Proximity partners of TRIM52 versus a GFP control in untreated human RKO cells (TurboID)

TRIM52 is a human RING-type E3 ubiquitin ligase that is lost in many other mammals and is turned over by the proteasome within minutes. Here, RKO colon carcinoma cells carried doxycycline-inducible TurboID fused to either TRIM52 or EGFP. TurboID is an engineered E. coli biotin ligase that tags proteins close to its fusion partner during a brief biotin pulse. Biotinylated proteins were captured on streptavidin beads under denaturing conditions and quantified label-free, so proteins enriched over the EGFP fusion mark the neighbourhood of TRIM52 without proteasome inhibition.

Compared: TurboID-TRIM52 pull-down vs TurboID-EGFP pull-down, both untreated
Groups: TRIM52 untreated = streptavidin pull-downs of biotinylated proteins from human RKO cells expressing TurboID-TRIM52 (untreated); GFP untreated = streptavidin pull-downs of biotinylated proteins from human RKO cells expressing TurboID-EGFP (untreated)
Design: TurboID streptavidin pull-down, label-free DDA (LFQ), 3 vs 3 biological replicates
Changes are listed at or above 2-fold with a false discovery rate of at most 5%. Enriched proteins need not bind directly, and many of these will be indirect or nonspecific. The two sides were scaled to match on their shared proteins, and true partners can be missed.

Of 2492 proteins tested, 266 were enriched.

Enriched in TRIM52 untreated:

| gene name | protein | fold change | replicates agreeing |
| --- | --- | --- | --- |
| TRIM52 | E3 ubiquitin-protein ligase TRIM52 | 4000× | 3/3 |
| POLDIP3 | Polymerase delta-interacting protein 3 | 850× | 3/3 |
| TANC1 | Protein TANC1 | 260× | 3/3 |
| TRIM24 | Transcription intermediary factor 1-alpha | 140× | 3/3 |
| ZNF462 | Zinc finger protein 462 | 100× | 3/3 |
| ZMYND8 | MYND-type zinc finger-containing chromatin reader ZMYND8 | 67× | 3/3 |
| GTSE1 | G2 and S phase-expressed protein 1 | 65× | 3/3 |
| POLR1A | DNA-directed RNA polymerase I subunit RPA1 | 63× | 3/3 |
| TRIM33 | E3 ubiquitin-protein ligase TRIM33 | 62× | 3/3 |
| POLR3A | DNA-directed RNA polymerase III subunit RPC1 | 58× | 3/3 |
| ZNF592 | Zinc finger protein 592 | 52× | 3/3 |
| ZNF629 | Zinc finger protein 629 | 51× | 3/3 |
| SQSTM1 | Sequestosome-1 | 46× | 3/3 |
| RBM33 | RNA-binding protein 33 | 40× | 3/3 |
| MED24 | Mediator of RNA polymerase II transcription subunit 24 | 35× | 3/3 |
| TCF20 | Transcription factor 20 | 34× | 3/3 |
| MCM10 | Protein MCM10 homolog | 34× | 3/3 |
| BNC2 | Zinc finger protein basonuclin-2 | 34× | 3/3 |
| TRIM56 | E3 ubiquitin-protein ligase TRIM56 | 28× | 3/3 |
| CC2D1A | Coiled-coil and C2 domain-containing protein 1A | 28× | 3/3 |
| CCAR2 | Cell cycle and apoptosis regulator protein 2 | 24× | 3/3 |
| RESF1 | Retroelement silencing factor 1 | 23× | 3/3 |
| MAP7D3 | MAP7 domain-containing protein 3 | 21× | 3/3 |
| ZNF687 | Zinc finger protein 687 | 17× | 3/3 |
| ZNF438 | Zinc finger protein 438 | 17× | 3/3 |
| EMSY | BRCA2-interacting transcriptional repressor EMSY | 16× | 3/3 |
| GTF3C1 | General transcription factor 3C polypeptide 1 | 16× | 3/3 |
| PRKCI | Protein kinase C iota type | 15× | 3/3 |
| KIF14 | Kinesin-like protein KIF14 | 15× | 3/3 |
| ECT2 | Protein ECT2 | 15× | 3/3 |
| LIN54 | Protein lin-54 homolog | 14× | 3/3 |
| TUT7 | Terminal uridylyltransferase 7 | 14× | 3/3 |
| MYCBP2 | E3 ubiquitin-protein ligase MYCBP2 | 13× | 3/3 |
| BAP1 | Ubiquitin carboxyl-terminal hydrolase BAP1 | 13× | 3/3 |
| NPAT | Protein NPAT | 13× | 3/3 |
| CISD2 | CDGSH iron-sulfur domain-containing protein 2 | 12× | 3/3 |
| HUWE1 | E3 ubiquitin-protein ligase HUWE1 | 12× | 3/3 |
| ASXL1 | Polycomb group protein ASXL1 | 9.9× | 3/3 |
| ARHGAP21 | Rho GTPase-activating protein 21 | 9.6× | 3/3 |
| FLII | Protein flightless-1 homolog | 9.3× | 3/3 |
| GTF3C3 | General transcription factor 3C polypeptide 3 | 9.3× | 3/3 |
| E2F6 | Transcription factor E2F6 | 8.8× | 3/3 |
| FAM83G | Protein FAM83G | 8.7× | 3/3 |
| ZMYM4 | Zinc finger MYM-type protein 4 | 8.4× | 3/3 |
| CKAP2 | Cytoskeleton-associated protein 2 | 8.3× | 3/3 |
| CABIN1 | Calcineurin-binding protein cabin-1 | 8.2× | 3/3 |
| ZNF106 | Zinc finger protein 106 | 8.1× | 3/3 |
| NEK1 | Serine/threonine-protein kinase Nek1 | 8.1× | 3/3 |
| ZNHIT6 | Box C/D snoRNA protein 1 | 8× | 3/3 |
| POGZ | Pogo transposable element with ZNF domain | 7.8× | 3/3 |
| PATL1 | Protein PAT1 homolog 1 | 7.4× | 3/3 |
| KLC2 | Kinesin light chain 2 | 6.7× | 3/3 |
| POLR1C | DNA-directed RNA polymerases I and III subunit RPAC1 | 6.6× | 3/3 |
| TTF2 | Transcription termination factor 2 | 6.5× | 3/3 |
| NCAPG2 | Condensin-2 complex subunit G2 | 6.5× | 3/3 |
| TFDP1 | Transcription factor Dp-1 | 6.3× | 3/3 |
| CDC27 | Cell division cycle protein 27 homolog | 6× | 3/3 |
| ZBTB1 | Zinc finger and BTB domain-containing protein 1 | 5.9× | 3/3 |
| RBM26 | RNA-binding protein 26 | 5.9× | 3/3 |
| KDM1A | Lysine-specific histone demethylase 1A | 5.7× | 3/3 |
| BCOR | BCL-6 corepressor | 5.7× | 3/3 |
| YY1AP1 | YY1-associated protein 1 | 5.7× | 3/3 |
| DIAPH3 | Protein diaphanous homolog 3 | 5.6× | 3/3 |
| ORC4 | Origin recognition complex subunit 4 | 5.4× | 3/3 |
| ZMYM1 | Zinc finger MYM-type protein 1 | 5.3× | 3/3 |
| ZNF195 | Zinc finger protein 195 | 5.3× | 3/3 |
| DDX11 | ATP-dependent DNA helicase DDX11 | 5.2× | 3/3 |
| FANCI | Fanconi anemia group I protein | 5.2× | 3/3 |
| CDYL | Chromodomain Y-like protein | 5.2× | 3/3 |
| GOLGA2 | Golgin subfamily A member 2 | 5.1× | 3/3 |
| WIZ | Protein Wiz | 5× | 3/3 |
| BIRC6 | Dual E2 ubiquitin-conjugating enzyme/E3 ubiquitin-protein ligase BIRC6 | 5× | 3/3 |
| YTHDC2 | 3'-5' RNA helicase YTHDC2 | 4.8× | 3/3 |
| PHF8 | Histone lysine demethylase PHF8 | 4.6× | 3/3 |
| L3MBTL2 | Lethal(3)malignant brain tumor-like protein 2 | 4.6× | 3/3 |
| MGA | MAX gene-associated protein | 4.6× | 3/3 |
| MED23 | Mediator of RNA polymerase II transcription subunit 23 | 4.6× | 3/3 |
| CDC73 | Parafibromin | 4.5× | 3/3 |
| MED12 | Mediator of RNA polymerase II transcription subunit 12 | 4.5× | 3/3 |
| PCGF6 | Polycomb group RING finger protein 6 | 4.4× | 3/3 |
| KAT5 | Histone acetyltransferase KAT5 | 4.4× | 3/3 |
| NBR1 | Next to BRCA1 gene 1 protein | 4.3× | 3/3 |
| TXNL1 | Thioredoxin-like protein 1 | 4.3× | 3/3 |
| TAF5L | TAF5-like RNA polymerase II p300/CBP-associated factor-associated factor 65 kDa subunit 5L | 4.2× | 3/3 |
| TEX10 | Testis-expressed protein 10 | 4.2× | 3/3 |
| CAMSAP1 | Calmodulin-regulated spectrin-associated protein 1 | 4.2× | 3/3 |
| NOP14 | Nucleolar protein 14 | 4.1× | 3/3 |
| TP53BP2 | Apoptosis-stimulating of p53 protein 2 | 4.1× | 3/3 |
| ZBTB21 | Zinc finger and BTB domain-containing protein 21 | 4.1× | 3/3 |
| HJURP | Holliday junction recognition protein | 4× | 3/3 |
| RAD54L2 | Helicase ARIP4 | 4× | 3/3 |
| UBN2 | Ubinuclein-2 | 4× | 3/3 |
| DCAF13 | DDB1- and CUL4-associated factor 13 | 3.8× | 3/3 |
| CDK5RAP2 | CDK5 regulatory subunit-associated protein 2 | 3.8× | 3/3 |
| ZNF451 | E3 SUMO-protein ligase ZNF451 | 3.8× | 3/3 |
| ASCC2 | Activating signal cointegrator 1 complex subunit 2 | 3.7× | 3/3 |
| TPM1 | Tropomyosin alpha-1 chain | 3.6× | 3/3 |
| ZC3H14 | Zinc finger CCCH domain-containing protein 14 | 3.6× | 3/3 |
| ELP3 | Elongator complex protein 3 | 3.6× | 3/3 |
| VCPIP1 | Deubiquitinating protein VCPIP1 | 3.5× | 3/3 |
| AKAP8 | A-kinase anchor protein 8 | 3.5× | 3/3 |
| TAF6L | TAF6-like RNA polymerase II p300/CBP-associated factor-associated factor 65 kDa subunit 6L | 3.5× | 3/3 |
| GEN1 | Flap endonuclease GEN homolog 1 | 3.5× | 3/3 |
| SENP6 | Sentrin-specific protease 6 | 3.5× | 3/3 |
| SLX4 | Structure-specific endonuclease subunit SLX4 | 3.5× | 3/3 |
| PSMD1 | 26S proteasome non-ATPase regulatory subunit 1 | 3.5× | 3/3 |
| KLC1 | Kinesin light chain 1 | 3.5× | 3/3 |
| GATAD1 | GATA zinc finger domain-containing protein 1 | 3.5× | 3/3 |
| MED16 | Mediator of RNA polymerase II transcription subunit 16 | 3.4× | 3/3 |
| POLR2B | DNA-directed RNA polymerase II subunit RPB2 | 3.4× | 3/3 |
| SMARCD3 | SWI/SNF-related matrix-associated actin-dependent regulator of chromatin subfamily D member 3 | 3.4× | 3/3 |
| KIF1C | Kinesin-like protein KIF1C | 3.3× | 3/3 |
| APC | Adenomatous polyposis coli protein | 3.3× | 3/3 |
| GTF2I | General transcription factor II-I | 3.2× | 3/3 |
| RICTOR | Rapamycin-insensitive companion of mTOR | 3.2× | 3/3 |
| SND1 | Staphylococcal nuclease domain-containing protein 1 | 3.2× | 3/3 |
| POLR2L | DNA-directed RNA polymerases I, II, and III subunit RPABC5 | 3.2× | 3/3 |
| MIS18BP1 | Mis18-binding protein 1 | 3.2× | 3/3 |
| DCTN4 | Dynactin subunit 4 | 3.2× | 3/3 |
| STRBP | Spermatid perinuclear RNA-binding protein | 3.2× | 3/3 |
| ASCC1 | Activating signal cointegrator 1 complex subunit 1 | 3.2× | 3/3 |
| BARD1 | BRCA1-associated RING domain protein 1 | 3.2× | 3/3 |
| KIF5B | Kinesin-1 heavy chain | 3.2× | 3/3 |
| XRN1 | 5'-3' exoribonuclease 1 | 3.2× | 3/3 |
| SSX2IP | Afadin- and alpha-actinin-binding protein | 3.1× | 2/2 |
| ZNF24 | Zinc finger protein 24 | 3.1× | 3/3 |
| TOP3B | DNA topoisomerase 3-beta-1 | 3.1× | 3/3 |
| BRCC3 | Lys-63-specific deubiquitinase BRCC36 | 3.1× | 3/3 |
| MBD3 | Methyl-CpG-binding domain protein 3 | 3.1× | 3/3 |
| KIF7 | Kinesin-like protein KIF7 | 3.1× | 3/3 |
| POC5 | Centrosomal protein POC5 | 3.1× | 3/3 |
| ZNF808 | Zinc finger protein 808 | 3.1× | 3/3 |
| RNF2 | E3 ubiquitin-protein ligase RING2 | 3× | 3/3 |
| CKAP5 | Cytoskeleton-associated protein 5 | 3× | 3/3 |
| RING1 | E3 ubiquitin-protein ligase RING1 | 3× | 3/3 |
| EPC1 | Enhancer of polycomb homolog 1 | 3× | 3/3 |
| USP34 | Ubiquitin carboxyl-terminal hydrolase 34 | 2.9× | 3/3 |
| UBR5 | E3 ubiquitin-protein ligase UBR5 | 2.9× | 3/3 |
| POM121 | Nuclear envelope pore membrane protein POM 121 | 2.9× | 3/3 |
| APEH | Acylamino-acid-releasing enzyme | 2.9× | 3/3 |
| TRRAP | Transformation/transcription domain-associated protein | 2.9× | 3/3 |
| EIF4G1 | Eukaryotic translation initiation factor 4 gamma 1 | 2.9× | 3/3 |
| PEAK1 | Inactive tyrosine-protein kinase PEAK1 | 2.9× | 3/3 |
| POLR2M | DNA-directed RNA polymerase II subunit GRINL1A | 2.8× | 3/3 |
| ORC5 | Origin recognition complex subunit 5 | 2.8× | 3/3 |
| TSR1 | Pre-rRNA-processing protein TSR1 homolog | 2.8× | 2/2 |
| CDCA2 | Cell division cycle-associated protein 2 | 2.8× | 3/3 |
| TMT1B | Thiol S-methyltransferase TMT1B | 2.8× | 3/3 |
| ABRAXAS2 | BRISC complex subunit Abraxas 2 | 2.7× | 3/3 |
| SMARCB1 | SWI/SNF-related matrix-associated actin-dependent regulator of chromatin subfamily B member 1 | 2.7× | 3/3 |
| MYH6/MYH7 | Myosin-6 | 2.7× | 3/3 |
| STEEP1 | STING ER exit protein | 2.7× | 3/3 |
| YEATS2 | YEATS domain-containing protein 2 | 2.7× | 3/3 |
| VPS52 | Vacuolar protein sorting-associated protein 52 homolog | 2.7× | 3/3 |
| CHD8 | Chromodomain-helicase-DNA-binding protein 8 | 2.7× | 3/3 |
| HCFC1 | Host cell factor 1 | 2.7× | 3/3 |
| NCAPD3 | Condensin-2 complex subunit D3 | 2.6× | 3/3 |
| RBM12 | RNA-binding protein 12 | 2.6× | 3/3 |
| DPF2 | Zinc finger protein ubi-d4 | 2.6× | 3/3 |
| PRRC2B | Protein PRRC2B | 2.6× | 3/3 |
| CCT8 | T-complex protein 1 subunit theta | 2.6× | 3/3 |
| CTR9 | RNA polymerase-associated protein CTR9 homolog | 2.5× | 3/3 |
| GPS1 | COP9 signalosome complex subunit 1 | 2.5× | 3/3 |
| ZNF318 | Zinc finger protein 318 | 2.5× | 3/3 |
| EZH2 | Histone-lysine N-methyltransferase EZH2 | 2.5× | 3/3 |
| EP400 | E1A-binding protein p400 | 2.5× | 3/3 |
| EHMT1 | Histone-lysine N-methyltransferase EHMT1 | 2.5× | 3/3 |
| MYH9 | Myosin-9 | 2.5× | 3/3 |
| MCM3AP | Germinal-center associated nuclear protein | 2.4× | 3/3 |
| RACGAP1 | Rac GTPase-activating protein 1 | 2.4× | 3/3 |
| ASCC3 | Activating signal cointegrator 1 complex subunit 3 | 2.4× | 3/3 |
| EIF4G2 | Eukaryotic translation initiation factor 4 gamma 2 | 2.4× | 3/3 |
| DIDO1 | Death-inducer obliterator 1 | 2.4× | 3/3 |
| MYL6 | Myosin light polypeptide 6 | 2.4× | 3/3 |
| CDKN2AIP | CDKN2A-interacting protein | 2.4× | 3/3 |
| RBBP8 | DNA endonuclease RBBP8 | 2.4× | 3/3 |
| ADNP | Activity-dependent neuroprotector homeobox protein | 2.4× | 3/3 |
| CCNB1 | G2/mitotic-specific cyclin-B1 | 2.4× | 3/3 |
| ARHGAP23 | Rho GTPase-activating protein 23 | 2.3× | 3/3 |
| ZC3H11A | Zinc finger CCCH domain-containing protein 11A | 2.3× | 3/3 |
| GTF3C5 | General transcription factor 3C polypeptide 5 | 2.3× | 3/3 |
| SMC6 | Structural maintenance of chromosomes protein 6 | 2.3× | 3/3 |
| TMOD3 | Tropomodulin-3 | 2.3× | 3/3 |
| SHANK1 | SH3 and multiple ankyrin repeat domains protein 1 | 2.3× | 3/3 |
| WRNIP1 | ATPase WRNIP1 | 2.3× | 3/3 |
| CDK17 | Cyclin-dependent kinase 17 | 2.2× | 3/3 |
| SH2D4A | SH2 domain-containing protein 4A | 2.2× | 3/3 |
| MYL6B | Myosin light chain 6B | 2.2× | 3/3 |
| PALB2 | Partner and localizer of BRCA2 | 2.2× | 3/3 |
| TRIM28 | Transcription intermediary factor 1-beta | 2.2× | 3/3 |
| PRRC2A | Protein PRRC2A | 2.2× | 3/3 |
| NAB1 | NGFI-A-binding protein 1 | 2.2× | 3/3 |
| GTF2F1 | General transcription factor IIF subunit 1 | 2.2× | 3/3 |
| LEO1 | RNA polymerase-associated protein LEO1 | 2.2× | 3/3 |
| DCLRE1A | DNA cross-link repair 1A protein | 2.2× | 3/3 |
| TPM4 | Tropomyosin alpha-4 chain | 2.1× | 3/3 |
| POP4 | Ribonuclease P protein subunit p29 | 2.1× | 3/3 |
| LARP4B | La-related protein 4B | 2.1× | 3/3 |
| PMS1 | PMS1 protein homolog 1 | 2.1× | 3/3 |
| TRIP4 | Activating signal cointegrator 1 | 2.1× | 3/3 |
| NELFA | Negative elongation factor A | 2.1× | 3/3 |
| DDX31 | ATP-dependent DNA helicase DDX31 | 2.1× | 3/3 |
| MINK1 | Misshapen-like kinase 1 | 2.1× | 3/3 |
| PHC2 | Polyhomeotic-like protein 2 | 2.1× | 3/3 |
| DHX57 | Putative ATP-dependent RNA helicase DHX57 | 2.1× | 3/3 |
| GTF3C4 | General transcription factor 3C polypeptide 4 | 2.1× | 3/3 |
| PAF1 | RNA polymerase II-associated factor 1 homolog | 2.1× | 3/3 |
| SUGP2 | SURP and G-patch domain-containing protein 2 | 2.1× | 3/3 |
| ELL | RNA polymerase II elongation factor ELL | 2.1× | 3/3 |
| BRCA2 | Breast cancer type 2 susceptibility protein | 2.1× | 3/3 |
| DMAP1 | DNA methyltransferase 1-associated protein 1 | 2.1× | 3/3 |
| TPM2 | Tropomyosin beta chain | 2.1× | 3/3 |
| ESCO2 | N-acetyltransferase ESCO2 | 2.1× | 3/3 |
| HIRA | Protein HIRA | 2× | 3/3 |
| ACTG1 | Actin, cytoplasmic 2 | 2× | 3/3 |
| EIF4E2 | Eukaryotic translation initiation factor 4E type 2 | 2× | 3/3 |
| RCOR1/RCOR3 | REST corepressor 1 | 2× | 3/3 |
| NOL9 | Polynucleotide 5'-hydroxyl-kinase NOL9 | 2× | 3/3 |
| ZNF644 | Zinc finger protein 644 | 2× | 3/3 |
| CHD4 | Chromodomain-helicase-DNA-binding protein 4 | 2× | 3/3 |
| ANXA1 | Annexin A1 | 2× | 3/3 |

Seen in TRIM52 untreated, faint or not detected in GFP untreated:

| gene | protein | replicates detected |
| --- | --- | --- |
| PML | Protein PML | 3/3 |
| TMEM160 | Transmembrane protein 160 | 3/3 |
| TOR4A | Torsin-4A | 3/3 |
| PHF12 | PHD finger protein 12 | 3/3 |
| SNRK | SNF-related serine/threonine-protein kinase | 3/3 |
| NIPSNAP2 | Protein NipSnap homolog 2 | 3/3 |
| ATF6 | Cyclic AMP-dependent transcription factor ATF-6 alpha | 3/3 |
| C19orf47 | Uncharacterized protein C19orf47 | 3/3 |
| CAVIN1 | Caveolae-associated protein 1 | 3/3 |
| RREB1 | Ras-responsive element-binding protein 1 | 3/3 |
| NIPSNAP1 | Protein NipSnap homolog 1 | 3/3 |
| KANSL3 | KAT8 regulatory NSL complex subunit 3 | 3/3 |
| PLEKHA5 | Pleckstrin homology domain-containing family A member 5 | 3/3 |
| PKMYT1 | Membrane-associated tyrosine- and threonine-specific cdc2-inhibitory kinase | 3/3 |
| EME1 | Structure-specific endonuclease subunit EME1 | 3/3 |
| SPRYD3 | SPRY domain-containing protein 3 | 3/3 |
| ZBED4 | Zinc finger BED domain-containing protein 4 | 3/3 |
| CEP95 | Centrosomal protein of 95 kDa | 3/3 |
| POLR2C | DNA-directed RNA polymerase II subunit RPB3 | 3/3 |
| POGK | Pogo transposable element with KRAB domain | 3/3 |
| NEDD1 | Protein NEDD1 | 3/3 |
| ZNF518A | Zinc finger protein 518A | 3/3 |
| ZBTB5 | Zinc finger and BTB domain-containing protein 5 | 3/3 |
| NSMCE2 | E3 SUMO-protein ligase NSE2 | 3/3 |
| RABGEF1 | Rab5 GDP/GTP exchange factor | 3/3 |
| GON4L | GON-4-like protein | 3/3 |
| NUP42 | Nucleoporin NUP42 | 3/3 |
| SECISBP2 | Selenocysteine insertion sequence-binding protein 2 | 3/3 |
| YEATS4 | YEATS domain-containing protein 4 | 3/3 |
| ZZZ3 | ZZ-type zinc finger-containing protein 3 | 3/3 |
| ZNF562 | Zinc finger protein 562 | 3/3 |
| SMARCAL1 | SWI/SNF-related matrix-associated actin-dependent regulator of chromatin subfamily A-like protein 1 | 3/3 |
| C18orf21 | UPF0711 protein C18orf21 | 3/3 |
| ZNF121 | Zinc finger protein 121 | 3/3 |
| CCDC138 | Coiled-coil domain-containing protein 138 | 3/3 |
| AHDC1 | Transcription factor Gibbin | 3/3 |
| SUPT20H | Transcription factor SPT20 homolog | 3/3 |
| E2F8 | Transcription factor E2F8 | 3/3 |
| FBXO45 | F-box/SPRY domain-containing protein 1 | 3/3 |
| HOMER3 | Homer protein homolog 3 | 3/3 |
| POLR3B | DNA-directed RNA polymerase III subunit RPC2 | 3/3 |
| KAT2A | Histone acetyltransferase KAT2A | 3/3 |
| EIF4ENIF1 | Eukaryotic translation initiation factor 4E transporter | 3/3 |
| RPS6KA3 | Ribosomal protein S6 kinase alpha-3 | 3/3 |
| MECOM | Histone-lysine N-methyltransferase MECOM | 3/3 |

TRIM52 itself leads the list because the bait biotinylates itself. The most enriched neighbours are mainly nuclear: the TRIM24 and TRIM33 transcriptional co-regulators, the chromatin reader ZMYND8, the large subunits of RNA polymerases I and III, POLDIP3 and several zinc-finger proteins. Proximity labelling reports proteins nearby, which need not bind TRIM52 directly.